**Acyl-biotin exchange capture of S-acylated proteins from oleic acid-treated human umbilical vein endothelial cells**

Human umbilical vein endothelial cells were exposed to 200 µM oleic acid, a common monounsaturated dietary fatty acid, for 12 hours. Proteins carrying fatty acids on cysteine thioesters, such as palmitoylated proteins, were then captured by acyl-biotin exchange. In this method free cysteines are blocked, hydroxylamine cleaves the thioester-linked acyl groups, and the newly freed cysteines are biotinylated and pulled down on streptavidin. Samples processed without hydroxylamine show background binding and serve as the comparison here.

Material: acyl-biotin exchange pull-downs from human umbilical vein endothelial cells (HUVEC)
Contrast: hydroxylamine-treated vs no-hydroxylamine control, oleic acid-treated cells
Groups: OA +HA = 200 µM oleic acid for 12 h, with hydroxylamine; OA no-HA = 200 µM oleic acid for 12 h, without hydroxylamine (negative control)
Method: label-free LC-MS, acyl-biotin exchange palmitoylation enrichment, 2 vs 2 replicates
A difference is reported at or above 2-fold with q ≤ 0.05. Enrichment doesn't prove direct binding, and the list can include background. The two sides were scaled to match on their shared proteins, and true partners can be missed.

Of 648 proteins tested, 56 were enriched.

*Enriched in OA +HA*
Gene	Accession	Name	Fold	Replicates agreeing
CD44	P16070	CD44 antigen	44×	2/2
CANX	P27824	Calnexin	27×	2/2
ECE1	P42892	Endothelin-converting enzyme 1	14×	2/2
ITGA3	P26006	Integrin alpha-3	12×	2/2
MYOF	Q9NZM1	Myoferlin	8.4×	2/2
GNAI2	P04899	Guanine nucleotide-binding protein G(i) subunit alpha-2	8.3×	2/2

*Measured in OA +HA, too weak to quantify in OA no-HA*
Gene	Protein id	Protein name	Replicates detected
VAMP3/VAMP2	Q15836	Vesicle-associated membrane protein 3	2/2
HLA-C	P10321	HLA class I histocompatibility antigen, C alpha chain	2/2
RPL14	P50914	Large ribosomal subunit protein eL14	2/2
HLA-B	P01889	HLA class I histocompatibility antigen, B alpha chain	2/2
TRAPPC3	O43617	Trafficking protein particle complex subunit 3	2/2
DNAJC5	Q9H3Z4	DnaJ homolog subfamily C member 5	2/2
MCAM	P43121	Cell surface glycoprotein MUC18	2/2
MICA	Q29983	MHC class I polypeptide-related sequence A	2/2
CDCP1	Q9H5V8	CUB domain-containing protein 1	2/2
STX12	Q86Y82	Syntaxin-12	2/2
RRAS2	P62070	Ras-related protein R-Ras2	2/2
MTDH	Q86UE4	Protein LYRIC	2/2
UQCC2	Q9BRT2	Ubiquinol-cytochrome c reductase complex assembly factor 2	2/2
U2AF1	Q01081	Splicing factor U2AF 35 kDa subunit	2/2
ITGA6	P23229	Integrin alpha-6	2/2
UBE2L3	P68036	Ubiquitin-conjugating enzyme E2 L3	2/2
RPL30	P62888	Large ribosomal subunit protein eL30	2/2
CSRP1	P21291	Cysteine and glycine-rich protein 1	2/2
AP1B1	Q10567	AP-1 complex subunit beta-1	2/2
PPIF	P30405	Peptidyl-prolyl cis-trans isomerase F, mitochondrial	2/2
ADAM10	O14672	Disintegrin and metalloproteinase domain-containing protein 10	2/2
SLC16A3	O15427	Monocarboxylate transporter 4	2/2
CD70	P32970	CD70 antigen	2/2
RBBP4	Q09028	Histone-binding protein RBBP4	2/2
ARF5	P84085	ADP-ribosylation factor 5	2/2
ITGB4	P16144	Integrin beta-4	2/2
HEXB	P07686	Beta-hexosaminidase subunit beta	2/2
GOLGA7	Q7Z5G4	Golgin subfamily A member 7	2/2
GOLIM4	O00461	Golgi integral membrane protein 4	2/2
NME2/NME2P1	P22392	Nucleoside diphosphate kinase B	2/2
PSMB4	P28070	Proteasome subunit beta type-4	2/2
PSMB3	P49720	Proteasome subunit beta type-3	2/2
KHDRBS1	Q07666	KH domain-containing, RNA-binding, signal transduction-associated protein 1	2/2
ITM2C	Q9NQX7	Integral membrane protein 2C	2/2
ADH5	P11766	Alcohol dehydrogenase class-3	2/2
SCRIB	Q14160	Protein scribble homolog	2/2
PI4K2A	Q9BTU6	Phosphatidylinositol 4-kinase type 2-alpha	2/2
IFITM3/IFITM1/IFITM2	Q01628	Interferon-induced transmembrane protein 3	2/2
TUBB2A	Q13885	Tubulin beta-2A chain	2/2
STX6	O43752	Syntaxin-6	2/2
RAB14	P61106	Ras-related protein Rab-14	2/2
RRAS	P10301	Ras-related protein R-Ras	2/2
SCAMP2	O15127	Secretory carrier-associated membrane protein 2	2/2
KIAA0319L	Q8IZA0	Dyslexia-associated protein KIAA0319-like protein	2/2
XPO5	Q9HAV4	Exportin-5	2/2
SLCO4A1	Q96BD0	Solute carrier organic anion transporter family member 4A1	2/2
CPD	O75976	Carboxypeptidase D	2/2
HNRNPA2B1	P22626	Heterogeneous nuclear ribonucleoproteins A2/B1	2/2
DIAPH1	O60610	Protein diaphanous homolog 1	2/2
USP7	Q93009	Ubiquitin carboxyl-terminal hydrolase 7	2/2

Proteins enriched by hydroxylamine include many well-known S-palmitoylated membrane proteins: CD44, calnexin, the G protein subunit Gαi2, cysteine string protein (DNAJC5), the SNAREs VAMP3 and syntaxin-12, R-Ras2 and several integrins. This fits a genuine capture of thioester-acylated proteins rather than of abundant background. Enrichment reflects acylation that can be detected in these cells, not protein abundance, and proteins marked as found only with hydroxylamine were not detected in the control pull-downs.